## Homo sapiens UTP18, U3 small nucleolar RNA-associated protein 18 homolog (entries 1 to 247 of 741)

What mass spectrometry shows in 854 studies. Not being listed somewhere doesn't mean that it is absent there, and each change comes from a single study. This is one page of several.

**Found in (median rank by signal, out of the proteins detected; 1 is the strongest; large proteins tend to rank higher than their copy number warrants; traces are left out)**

• Burkitt lymphoma tumor; #300 of 4900 (1 study)
• brain organoids (Homo sapiens with Oropouche virus); #380 of 5200 (1 study)
• CHP-212 cells; #360 of 1900 (1 study)
• PSN1 cells; #800 of 8900 (1 study)
• Flp-In T-REx 293 cells; #790 of 8300 (1 study)
• OV231 cells; #740 of 7200 (1 study)
• PEO1 cells; #750 of 6300 (1 study)
• pancreatic cancer cells; #760 of 6300 (3 studies, 700 to 1900)
• RC-K8 cells; #900 of 7800 (1 study)
• A549 cells (Homo sapiens with Human adenovirus C serotype 5); #890 of 5600 (1 study)
• KM12 cells; #1000 of 6700 (1 study)
• RCC4 cells; #1000 of 6300 (1 study)
• embryoid bodies; #1100 of 7200 (1 study)
• ES-2 cells; #960 of 4800 (1 study)
• CuFi-5 cells; #870 of 3700 (1 study)
• SK-N-BE(2) cells (Homo sapiens with Human alphaherpesvirus 3); #1100 of 5600 (1 study)
• Flp-In 293 cells; #1300 of 7700 (1 study)
• 1321N1 cells; #1500 of 11000 (1 study)
• HD-MB03 cells; #980 of 4300 (2 studies, 640 to 1300)
• OMM2.3 cells; #870 of 3300 (1 study)
• trophectoderm-like cells; #1400 of 8600 (1 study)
• MDA-MB-435 cells; #690 of 2000 (1 study)
• KYSE-270 cells; #1400 of 8300 (1 study)
• HEK293T cells (Homo sapiens with Human immunodeficiency virus 1); #440 of 800 (1 study)
• A431 cells; #1400 of 8000 (2 studies, 1200 to 1600)
• KBM-7 cells; #1400 of 7500 (1 study)
• MD55A3 cells; #1400 of 7700 (1 study)
• LS180 cells; #1700 of 11000 (1 study)
• induced pluripotent stem cells; #1400 of 7300 (17 studies, middle half 1100 to 1700)
• HL-60 cells; #1200 of 5500 (4 studies, 790 to 2000)
• SNU-C5 cells (Homo sapiens with Escherichia coli); #1500 of 9100 (1 study)
• SW480 and SW620 cells; #980 of 3700 (1 study)
• stem cell-derived cerebral organoids; #1200 of 5600 (1 study)
• Huh7 xenograft tumor (Homo sapiens with Mus musculus); #1100 of 4400 (1 study)
• JeKo-1 cells; #1200 of 5500 (1 study)
• HEL cells; #1200 of 5500 (1 study)
• GP2d cells; #1300 of 6200 (1 study)
• OV81.2 cells; #1400 of 7200 (1 study)
• OVCAR-3 cells; #1400 of 7300 (3 studies, 1100 to 1900)
• 143B cells; #1100 of 4500 (1 study)
• ERα-CALUX cells; #1200 of 4700 (1 study)
• N/TERT-1 keratinocytes; #1400 of 6900 (1 study)
• MIA PaCa-2 cells; #1300 of 6100 (9 studies, middle half 1200 to 1400)
• KCNR cells; #1600 of 8700 (1 study)
• BLM cells; #1500 of 7700 (1 study)
• 293T cells (Homo sapiens with Severe acute respiratory syndrome coronavirus 2); #1500 of 7600 (1 study)
• RKO cells; #1300 of 5200 (9 studies, middle half 1100 to 1500)
• IGROV1 cells; #1300 of 5200 (1 study)
• acute myeloid leukemia cells; #1200 of 4300 (1 study)
• MEG-01 cells; #1500 of 7300 (2 studies, 1300 to 1700)
• pluripotent stem cells; #1300 of 5600 (1 study)
• CD4+ T cells; #1600 of 7700 (3 studies, 430 to 2500)
• SU.86.86 cells; #1600 of 7900 (1 study)
• MAST109 cells; #1700 of 8700 (1 study)
• tumor pericytes; #1300 of 5600 (1 study)
• K562 cells; #1400 of 6200 (20 studies, middle half 1100 to 1900)
• SNU-C5 cells; #1600 of 8000 (1 study)
• A2780 cells; #1600 of 7300 (3 studies, 1100 to 2000)
• T-REx-293 cells; #1600 of 7100 (2 studies, 1200 to 2000)
• cancer cell lines; #1500 of 6900 (2 studies, 1200 to 1800)
• prostate cancer cells; #1600 of 7100 (3 studies, 1000 to 1600)
• HEK293T cells (Homo sapiens with Human immunodeficiency virus 2); #530 of 820 (1 study)
• SK-MEL-2 cells; #1500 of 6600 (1 study)
• BE(2)-C cells; #1400 of 5400 (2 studies, 1200 to 1500)
• LUHMES cells; #1300 of 4700 (2 studies, 1200 to 1400)
• LP-1 cells; #1700 of 8100 (1 study)
• TEX cells; #1500 of 6800 (1 study)
• SK-MEL-147 cells; #1700 of 8000 (1 study)
• HEK293 Flp-In cells; #1700 of 8400 (1 study)
• Kasumi-1 cells; #1400 of 5200 (2 studies, 860 to 1900)
• HAP1 cells; #1600 of 7000 (12 studies, middle half 1300 to 1900)
• HSC-6 cells; #1100 of 3200 (1 study)
• embryonic stem cells; #1600 of 7100 (6 studies, 730 to 2600)
• K029A cells; #1600 of 6600 (1 study)
• HCT116 cells; #1400 of 5300 (33 studies, middle half 1200 to 1700)
• 293T cells; #1400 of 5400 (2 studies, 1300 to 1500)
• cultured cancer cells; #1800 of 8300 (1 study)
• HEK293 cells; #1600 of 6200 (42 studies, middle half 1200 to 2000)
• SK-MEL-28 cells; #1600 of 7000 (2 studies, 1500 to 1800)
• QBI-293 cells; #1700 of 7000 (1 study)
• HT-29 cells; #1700 of 7100 (6 studies, 780 to 2400)
• gastric cancer cell lines; #1700 of 7500 (1 study)
• 1BR3-hTERT cells; #1700 of 7400 (1 study)
• D283 Med cells; #2000 of 9600 (1 study)
• Mast97 cells; #1900 of 8700 (1 study)
• urothelial tumoroids; #1200 of 3800 (1 study)
• HMC3 cells; #1800 of 8100 (2 studies, 1100 to 2600)
• Huh7 cells (Homo sapiens with MERS coronavirus); #1700 of 6900 (1 study)
• T-ALL cells; #1400 of 4800 (2 studies, 1000 to 1800)
• NALM-6 cells; #1800 of 8100 (1 study)
• THP-1 macrophages (Homo sapiens with Vaccinia virus); #1700 of 7200 (1 study)
• proximal tubular epithelial cells; #1600 of 6400 (1 study)
• urothelial cells; #1800 of 7500 (1 study)
• Patu-T cells; #1100 of 2800 (1 study)
• EGI-1 cells; #1600 of 5800 (1 study)
• kidney organoids; #1400 of 4200 (1 study)
• CD8+ T cells; #1100 of 2800 (2 studies, 410 to 1800)
• urothelial cells (Homo sapiens with BK polyomavirus); #1800 of 7500 (1 study)
• DU145 cells; #1600 of 6200 (2 studies, 1200 to 2100)
• MelJuSo cells; #1500 of 5000 (2 studies)
• Huh7 cells (Homo sapiens with Severe acute respiratory syndrome coronavirus 2); #1600 of 5900 (2 studies, 1500 to 1700)
• iPSC-derived cardiac cells; #1700 of 6800 (1 study)
• H460 cells; #1500 of 4800 (2 studies, 810 to 2100)
• EA.hy926 cells; #1900 of 7900 (2 studies, 1600 to 2200)
• SK-MEL-239 cells; #1500 of 4700 (1 study)
• NIH:OVCAR-3 cells; #1500 of 4900 (1 study)
• OCI-AML2 cells; #1500 of 5200 (2 studies, 850 to 2200)
• LS174T cells; #1500 of 4700 (2 studies, 1400 to 1600)
• prostate tumor orthograft (Homo sapiens with Mus musculus); #1200 of 3000 (1 study)
• H441 cells; #1900 of 7600 (3 studies, 1700 to 2300)
• RD cells; #1900 of 7700 (2 studies, 1400 to 2300)
• HFFF-TERT fibroblasts (Homo sapiens with human cytomegalovirus); #1600 of 5800 (1 study)
• SH-SY5Y cells; #1900 of 7300 (14 studies, middle half 1400 to 2300)
• MO3.13 cells; #1100 of 2400 (2 studies, 600 to 1500)
• A375 cells; #1700 of 6000 (12 studies, middle half 1600 to 2200)
• HEK293T cells; #1600 of 5400 (41 studies, middle half 1100 to 2200)
• SW1463 cells; #2000 of 8600 (1 study)
• HEL92.1.7 cells; #1700 of 5800 (1 study)
• TIG-3 cells; #1800 of 6700 (1 study)
• JJN-3 cells; #2000 of 8400 (1 study)
• low-grade serous ovarian cancer cells; #1300 of 3400 (1 study)
• OVCAR-8 cells; #1800 of 6300 (2 studies, 1200 to 2300)
• JHOC-5 cells; #1800 of 6900 (2 studies, 1800 to 1900)
• SIG-M5 cells; #1700 of 5800 (1 study)
• KMS-34 cells; #1500 of 4700 (1 study)
• RD cells (Homo sapiens with Enterovirus A71); #1100 of 2600 (1 study)
• LNCaP AI cells; #1800 of 6700 (1 study)
• NCI-H929 cells; #2100 of 8500 (1 study)
• HepG2 cells; #1700 of 6000 (20 studies, middle half 1300 to 2000)
• Expi293F cells; #1300 of 3400 (1 study)
• Jurkat cells; #1700 of 5900 (16 studies, middle half 1600 to 1900)
• U937 cells; #1700 of 5800 (5 studies, 850 to 2100)
• triple-negative breast cancer cells; #1100 of 2300 (1 study)
• RH36 cells; #1500 of 4300 (1 study)
• 451Lu cells; #1500 of 4000 (1 study)
• SW620 cells; #1900 of 6500 (5 studies, 1300 to 4300)
• renal proximal tubular epithelial cells; #2000 of 7500 (1 study)
• MDA-MB-231-LM2 cells; #1700 of 5600 (1 study)
• OCI-Ly1 cells; #2100 of 7900 (1 study)
• PLB-985 cells; #1800 of 5900 (1 study)
• THP-1 macrophages; #1700 of 5600 (4 studies, 1500 to 3300)
• Huh7 cells; #2000 of 7400 (9 studies, middle half 1700 to 2200)
• MCF10A cells; #1800 of 6000 (8 studies, middle half 1500 to 2100)
• ovarian clear cell carcinoma cells; #1800 of 6100 (1 study)
• renal proximal tubular epithelial cells (Homo sapiens with BK polyomavirus); #2000 of 7500 (1 study)
• NCI-H23 cells; #1700 of 5400 (2 studies, 1100 to 2400)
• A431/CCKBR cells; #1400 of 3500 (1 study)
• PC-3 cells; #1900 of 6400 (9 studies, middle half 1800 to 2500)
• SK-N-BE(2)-C cells; #1600 of 4700 (1 study)
• H9 embryonic stem cells; #1600 of 4600 (1 study)
• hCMEC/D3 cells; #1800 of 5500 (2 studies, 1000 to 2500)
• NCI-H2030 cells; #1800 of 5600 (2 studies, 1700 to 1900)
• HCCLM3 cells; #1800 of 5800 (1 study)
• SUM159PT cells; #1800 of 5600 (5 studies, 930 to 2200)
• OPM-2 cells; #2200 of 8100 (1 study)
• colorectal tumor; #2200 of 8000 (2 studies, 1800 to 2600)
• HMy2.C1R cells; #2100 of 7700 (1 study)
• MCF7 cells; #2000 of 6600 (15 studies, middle half 1600 to 2600)
• SKOV3-IP1 cells; #1900 of 6300 (1 study)
• C1R cells; #1200 of 2200 (1 study)
• naive T cells; #1800 of 5400 (1 study)
• glioma stem cells; #2100 of 7000 (3 studies, 1600 to 2100)
• Hs 578T cells; #1900 of 5800 (1 study)
• PC-3 and PC-3M cells; #1300 of 2600 (1 study)
• LNCaP cells; #2000 of 6300 (5 studies, 1100 to 4400)
• iPSC-derived cardiomyocyte differentiation culture; #1700 of 4400 (1 study)
• NCI-H1568 cells; #2100 of 7200 (1 study)
• SW480 cells; #2100 of 6700 (8 studies, middle half 1500 to 2300)
• U-87 MG cells; #2200 of 7400 (3 studies, 1400 to 2700)
• LM3 cells; #1800 of 5300 (1 study)
• A375R cells; #1900 of 5600 (1 study)
• lentoid bodies; #2400 of 8700 (1 study)
• iPSC-derived cardiomyocytes; #2000 of 6200 (3 studies, 1500 to 3200)
• H1975 cells; #1400 of 3000 (1 study)
• iPS cells; #1600 of 3800 (4 studies, 1300 to 2200)
• urothelial tumor cells; #1600 of 3700 (1 study)
• placenta barrier model; #2200 of 7000 (1 study)
• A549 cells (Homo sapiens with Simian adenovirus Y25 with Severe acute respiratory syndrome coronavirus 2); #2100 of 6400 (1 study)
• 22Rv1 cells; #1800 of 5100 (7 studies, 1400 to 3400)
• U2OS cells; #2000 of 5900 (16 studies, middle half 1100 to 2400)
• SET-2 cells; #2000 of 5900 (1 study)
• KG-1 cells; #2000 of 6000 (1 study)
• OCI-AML5 cells; #2000 of 5900 (1 study)
• LS1034 cells; #2300 of 7900 (1 study)
• Panc-1 cells; #2100 of 6600 (5 studies, 2000 to 2600)
• U1 cells (Homo sapiens with Human immunodeficiency virus 1); #2100 of 6400 (1 study)
• giant cell tumor of bone cells; #2200 of 7000 (1 study)
• RPMI-8226 cells; #2100 of 6200 (2 studies, 1700 to 2400)
• SD-1 cells; #2000 of 5700 (1 study)
• RMG-1 cells; #1300 of 2500 (1 study)
• OVSAHO cells; #1900 of 5000 (1 study)
• head and neck squamous cell carcinoma tumor; #2500 of 9200 (1 study)
• osteosarcoma cells; #2200 of 7100 (1 study)
• Merkel cell carcinoma xenograft tumor (Homo sapiens with Mus musculus); #2700 of 11000 (1 study)
• A549-hACE2 cells (Homo sapiens with Severe acute respiratory syndrome coronavirus 2); #2200 of 6700 (1 study)
• H1299 cells; #2000 of 5900 (2 studies, 1800 to 2300)
• SK-BR-3 cells; #2000 of 5600 (3 studies, 1900 to 2900)
• A549 cells (Homo sapiens with Influenza A virus); #2200 of 7100 (4 studies, 1600 to 3300)
• colon cancer cells; #2100 of 6100 (1 study)
• NCI-H292 cells; #2100 of 6000 (1 study)
• T24 cells; #2000 of 5700 (3 studies, 650 to 2900)
• BPH1 cells; #1100 of 1600 (1 study)
• H1792 cells; #1500 of 2900 (1 study)
• A549 cells; #2200 of 6400 (25 studies, middle half 1900 to 2500)
• A549-hACE2 cells; #2200 of 6700 (1 study)
• Ramos cells; #1800 of 4500 (5 studies, 1400 to 3400)
• neural progenitor cells; #2300 of 7300 (3 studies, 1700 to 3500)
• NCI-H1975 cells; #2000 of 5500 (2 studies)
• MDA-MB-231 cells; #1900 of 4800 (26 studies, middle half 1500 to 2500)
• CHLA-266 cells; #1400 of 2700 (1 study)
• DLD-1 cells; #1700 of 3800 (9 studies, middle half 1200 to 2100)
• Calu-3 cells; #2400 of 7400 (2 studies, 2100 to 2600)
• PL-21 cells; #2100 of 5700 (1 study)
• A549-ACE2 cells (Homo sapiens with Severe acute respiratory syndrome coronavirus 2); #2100 of 5700 (3 studies, 1400 to 2400)
• foreskin fibroblasts; #2400 of 7200 (1 study)
• hESC-derived organoids; #2400 of 7200 (1 study)
• SNU-387 cells; #2200 of 6300 (2 studies, 780 to 3700)
• neuroblastoma cells; #1700 of 3800 (1 study)
• Caco-2 cells; #2100 of 5900 (2 studies, 1700 to 2600)
• LN-229 cells; #1500 of 2900 (1 study)
• UT-7 cells; #2100 of 5900 (1 study)
• iPSC-derived neurons; #2400 of 7500 (4 studies, 1100 to 4800)
• T2 cells; #1900 of 4700 (1 study)
• PNT1A cells; #2000 of 5300 (1 study)
• A549-ACE2 cells; #2100 of 5700 (3 studies, 1400 to 2200)
• GAMG cells; #2300 of 7000 (2 studies, 2200 to 2500)
• imBMEP-A cells; #1700 of 3500 (1 study)
• MM6 cells; #2200 of 5900 (1 study)
• CD34+ hematopoietic stem/progenitor cells; #2400 of 7000 (1 study)
• RS4;11 cells; #2200 of 5800 (1 study)
• DAOY cells; #2400 of 7000 (1 study)
• neural stem cells; #2600 of 8400 (2 studies, 2200 to 3100)
• OCI cells; #1500 of 2900 (1 study)
• THP-1 cells; #2100 of 5100 (15 studies, middle half 1500 to 2500)
• P12-ICHIKAWA cells; #1700 of 3300 (1 study)
• A549-ACE2 cells (Homo sapiens with Severe acute respiratory syndrome-related coronavirus); #2200 of 5700 (1 study)
• pancreatic duct-like organoids; #2100 of 5000 (2 studies, 1300 to 2900)
• ChiPS4 cells; #1800 of 3900 (1 study)
• MDA-MB-468 cells; #2200 of 5600 (5 studies, 1900 to 2800)
• pancreatic stellate cells; #1900 of 4200 (1 study)
• MV4-11 cells; #2300 of 6300 (6 studies, 740 to 4300)
• BEAS-2B cells; #2100 of 5200 (2 studies, 1800 to 2500)
• OCI-AML3 cells; #1900 of 4300 (3 studies, 1100 to 2100)
• SK-HEP-1 cells; #1800 of 3600 (1 study)
• Calu-3 cells (Homo sapiens with Severe acute respiratory syndrome coronavirus 2); #2500 of 7400 (3 studies, 2500 to 2700)
• fibroblasts; #2500 of 7000 (4 studies, 1900 to 3500)
• SKM-1 cells; #2300 of 6000 (1 study)